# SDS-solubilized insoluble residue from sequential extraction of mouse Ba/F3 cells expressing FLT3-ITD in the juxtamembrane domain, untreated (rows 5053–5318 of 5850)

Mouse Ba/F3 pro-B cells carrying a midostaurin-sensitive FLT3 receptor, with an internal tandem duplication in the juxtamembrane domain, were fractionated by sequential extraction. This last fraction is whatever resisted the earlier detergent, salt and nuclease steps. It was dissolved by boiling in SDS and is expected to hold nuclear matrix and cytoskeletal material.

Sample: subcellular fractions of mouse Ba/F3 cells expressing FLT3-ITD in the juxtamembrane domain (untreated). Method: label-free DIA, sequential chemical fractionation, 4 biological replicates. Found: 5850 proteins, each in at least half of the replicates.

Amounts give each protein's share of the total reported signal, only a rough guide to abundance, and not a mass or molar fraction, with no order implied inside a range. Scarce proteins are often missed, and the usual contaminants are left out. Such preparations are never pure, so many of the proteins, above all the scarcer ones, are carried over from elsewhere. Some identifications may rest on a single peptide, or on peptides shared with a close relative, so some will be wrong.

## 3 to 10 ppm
5730455P16Rik; Abcd4: known location: endoplasmic reticulum and lysosome; Abhd11: known location: mitochondrion; Abhd18: known location: secreted; Acad12; Adsl; Aff2: known location: nucleus; Aga: known location: lysosome; Akr7a2: known location: mitochondrion and Golgi; Alg13: known location: endoplasmic reticulum; Ap4m1: known location: Golgi and early endosome; Apobec3: known location: cytoplasm; Arfip2: known location: Golgi; Arhgap15: known location: cytoplasm and membrane.
Arhgap29; Arhgap9; Armc6; Arv1: known location: endoplasmic reticulum; Asrgl1: known location: cytoplasm; Ass1: known location: cytoplasm and cytosol; Ate1: known location: nucleus and cytoplasm; Atp11a: known location: cell membrane and early endosome; Atp5po: known location: mitochondrion; Bahd1: known location: nucleus and chromosome; Bin3: known location: cytoplasm and cytoskeleton; Bloc1s1: known location: mitochondrion and cytoplasm; Bloc1s2: known location: cytoplasm and cytoskeleton; Blzf1: known location: Golgi.
C2cd2: known location: membrane; C2cd5: known location: cytoplasmic vesicle membrane and cytoplasm; Casp9; Ccdc77; Cdc34: known location: cytoplasm and nucleus; Cep192; Cep78: known location: cytoplasm and cytoskeleton; Chmp1b1: known location: cytoplasm and cytosol; Cinp: known location: nucleus; Cldnd1: known location: cell junction and tight junction; Cnih4: known location: membrane and endoplasmic reticulum; Cnst: known location: cell membrane and Golgi; Cog8: known location: Golgi; Cop1: known location: nucleus and cytoplasm.
Coq3: known location: mitochondrion; Crebbp: known location: cytoplasm and nucleus; Cryz: known location: cytoplasm; Cspp1: known location: cytoplasm and cytoskeleton; Dclre1a: known location: nucleus; Dctn5: known location: cytoplasm and cytoskeleton; Ddhd2: known location: cytoplasm and cytosol; Dennd6a: known location: recycling endosome and cytoplasm; Dgcr6; Dgkz: known location: nucleus and cytoplasm; Dmpk: known location: sarcoplasmic reticulum membrane and cell membrane; Dmxl2: known location: cytoplasmic vesicle and secretory vesicle; Dna2: known location: nucleus and mitochondrion; Dnajc5: known location: cytoplasm and cytosol.
Dnmbp: known location: cytoplasm and Golgi; Dpcd; Dvl2: known location: cell membrane and cytoplasm; Dynlt1: known location: Golgi and cytoplasm; Egfl7: known location: secreted and extracellular space; Eme1: known location: nucleus and nucleolus; Engase: known location: cytoplasm and cytosol; Extl3: known location: endoplasmic reticulum and Golgi; Eya3: known location: cytoplasm and nucleus; Fam120b: known location: nucleus; Fam177a1; Fancg: known location: nucleus; Fbxo10: known location: cytoplasm; Fbxw11: known location: cytoplasm and nucleus.
Fcgr1: known location: cell membrane; Foxn3: known location: nucleus; Fuca1: known location: lysosome; Gatb: known location: mitochondrion; Gemin6: known location: nucleus and nucleoplasm; Ginm1: known location: membrane; Glb1l: known location: secreted; Gli2: known location: nucleus and cytoplasm; Gmds; Gorab: known location: cytoplasm and Golgi; Gpat3: known location: endoplasmic reticulum; Gramd1b: known location: endoplasmic reticulum and cell membrane; Gstz1: known location: cytoplasm; Gtf2a2: known location: nucleus.
H2-M3; H2-T23: known location: membrane; Hal; Hddc2; Hs6st1: known location: membrane; Idua: known location: lysosome; Ifi35: known location: cytoplasm and nucleus; Il1rap: known location: cell membrane and secreted; Immp1l: known location: mitochondrion; Impa2: known location: cytoplasm; Isg20: known location: nucleus and nucleolus; Itgav: known location: cell membrane and cell junction; Itpripl2: known location: membrane; Kctd18.
Klc2: known location: cytoplasm and cytoskeleton; L2hgdh: known location: mitochondrion; Ldlrap1: known location: cytoplasm; Lgals8: known location: cytoplasmic vesicle and cytoplasm; Lmbrd2: known location: cell membrane; Lrrc1: known location: cytoplasm and membrane; Lrrc8d: known location: cell membrane and endoplasmic reticulum; Lrrcc1: known location: cytoplasm and cytoskeleton; Ly9: known location: membrane and cell membrane; Map2k7: known location: nucleus and cytoplasm; Mat1a; Mbtps2: known location: membrane and cytoplasm; Mief1: known location: mitochondrion; Miga2: known location: mitochondrion.
Mnt: known location: nucleus; Mon2: known location: early endosome membrane; Mpo: known location: lysosome; Mrm2: known location: mitochondrion; Mrm3: known location: mitochondrion; Mrps18c: known location: mitochondrion; Mtif3: known location: mitochondrion; Mtmr6: known location: cytoplasm and endoplasmic reticulum; Mtss1: known location: cytoplasm and cytoskeleton; Myh7b: known location: membrane; N4bp3: known location: cytoplasmic vesicle and cell projection; Naa25: known location: cytoplasm; Nav1: known location: cytoplasm and cytoskeleton; Ndfip1: known location: endosome membrane and Golgi.
Ndst1: known location: Golgi; Ndufaf6: known location: mitochondrion; Neil1: known location: cytoplasm and cytoskeleton; Ngly1: known location: cytoplasm; Nipa1: known location: cell membrane and early endosome; Nme7: known location: cytoplasm and cytoskeleton; Noa1: known location: mitochondrion; Nol4l; Nrros: known location: cell membrane and endoplasmic reticulum; Nudt9: known location: mitochondrion; Olr1: known location: cell membrane and membrane raft; Osgep: known location: cytoplasm and nucleus; P2rx4: known location: cell membrane and lysosome; Pam: known location: cytoplasmic vesicle and secretory vesicle membrane.
Pbx2: known location: nucleus; Pcbd2; Pgm2: known location: cytoplasm and cytosol; Pi4k2b: known location: cytoplasm and cytosol; Piezo1: known location: endoplasmic reticulum and cell membrane; Pik3r1; Pip4p1: known location: late endosome membrane and lysosome; Plekho2; Plxdc2: known location: membrane; Pnpla8: known location: endoplasmic reticulum and mitochondrion; Polg2: known location: mitochondrion; Pomk: known location: endoplasmic reticulum; Pomt2: known location: endoplasmic reticulum; Pou2f1: known location: nucleus.
Ppard: known location: nucleus; Ppm1b: known location: cytoplasm and cytosol; Ppp1r12c: known location: cytoplasm and cytoskeleton; Ppp1r35: known location: cytoplasm and cytoskeleton; Prg2: known location: secreted; Prkci: known location: cytoplasm and membrane; Prmt3: known location: cytoplasm and cytosol; Prrc2b; Prss57: known location: cytoplasmic granule lumen and secreted; Psmf1: known location: cytoplasm and endoplasmic reticulum; Psmg4; Ptpn23: known location: nucleus and cytoplasm; Ptpn9: known location: cytoplasm; Ptprs: known location: cell membrane and cell projection.
Pusl1; Rab3d: known location: cell membrane; Rabgef1: known location: cytoplasm and early endosome; Rasa2: known location: cell membrane; Reep6: known location: endoplasmic reticulum and cytoplasmic vesicle; Reps1: known location: membrane and clathrin-coated pit; Rfx7: known location: nucleus; Rhbdf2: known location: endoplasmic reticulum; Ric8b: known location: cytoplasm and cell cortex; Ripk1: known location: cytoplasm and cell membrane; Rnaseh1: known location: cytoplasm; Rnf31: known location: cytoplasm; Rogdi: known location: nucleus and presynapse; Rtel1: known location: nucleus.
Rufy2: known location: nucleus; Rufy3: known location: cytoplasm and endomembrane system; S100a8: known location: secreted and cytoplasm; Saysd1: known location: endoplasmic reticulum and cytoplasmic vesicle membrane; Scai: known location: membrane and nucleus; Sdhaf1: known location: mitochondrion; Sec22a: known location: endoplasmic reticulum; Secisbp2: known location: cytoplasm and nucleus; Sell: known location: cell membrane; Sema3a: known location: secreted; Sema4b: known location: membrane; Sep-10; Serf2; Sfmbt1: known location: nucleus.
Sidt2: known location: lysosome and cell membrane; Ski: known location: nucleus; Slc1a7: known location: photoreceptor inner segment membrane and synaptic cell membrane; Slc25a25: known location: mitochondrion; Slc25a46: known location: mitochondrion; Slc35b3: known location: Golgi; Slc6a6: known location: cell membrane; Slc9a1: known location: cell membrane and basolateral cell membrane; Smg1: known location: nucleus and cytoplasm; Snapc4: known location: nucleus; Snx14: known location: lysosome and late endosome membrane; Snx16: known location: early endosome membrane and late endosome membrane; Sort1: known location: Golgi and endosome membrane; Spdl1: known location: cytoplasm and cytoskeleton.
Sptbn2; Srebf1: known location: endoplasmic reticulum and Golgi; Stk17b: known location: nucleus and cell membrane; Stk25: known location: cytoplasm and Golgi; Stk39: known location: cytoplasm and nucleus; Sugp2: known location: nucleus; Susd6: known location: membrane; Syap1: known location: cytoplasm and perinuclear region; Synrg: known location: cytoplasm and cytosol; Tarbp2: known location: cytoplasm and perinuclear region; Tbc1d1: known location: nucleus; Ten1: known location: nucleus and chromosome; Tfcp2: known location: nucleus; Tmc6: known location: endoplasmic reticulum.
Tmcc1: known location: endoplasmic reticulum; Tmem106b: known location: late endosome membrane and lysosome; Tmem120a: known location: cell membrane and nucleus; Tmem135: known location: mitochondrion and peroxisome; Tmem143: known location: membrane; Tmem177: known location: mitochondrion; Tnfaip8l2: known location: cytoplasm and nucleus; Tnfrsf1a: known location: cell membrane and Golgi; Tnk2: known location: cell membrane and nucleus; Tnrc6a: known location: cytoplasm and p-body; Togaram1: known location: cell projection and cilium; Tprkb: known location: cytoplasm and cytosol; Trim14: known location: mitochondrion and cytoplasmic vesicle; Tspan14: known location: cell membrane.
Ttc27; Tut7: known location: cytoplasm; Txndc9: known location: cytoplasm and nucleus; Uba5: known location: cytoplasm and nucleus; Ubac1: known location: cytoplasm; Ube2v2; Ube3c; Ubxn7: known location: nucleus; Unc119b: known location: cell projection and cilium; Usp25: known location: cytoplasm and nucleus; Uvssa: known location: chromosome; Vps13b: known location: recycling endosome membrane and cytoplasmic vesicle; Wdr59: known location: lysosome; Zbtb40.
Zc3h7b; Zfp397; Zfp407; Zfp715; Zfp777; Znf276: known location: nucleus and chromosome; Znf330: known location: nucleus and nucleolus; Znf507: known location: nucleus; Znf513: known location: nucleus; Znf629: known location: nucleus; Znf865: known location: nucleus; Znfx1: known location: mitochondrion and cytoplasm; Znrf2: known location: endosome membrane and lysosome; Zscan25.